== TG 24:1_18:2_18:3 ==

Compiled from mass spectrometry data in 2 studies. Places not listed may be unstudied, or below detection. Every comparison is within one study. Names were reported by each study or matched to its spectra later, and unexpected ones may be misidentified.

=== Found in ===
aerial parts (Arabidopsis thaliana); 1 study
skeletal muscle (Danio rerio); 1 study
brown adipose tissue (Mus musculus); 1 study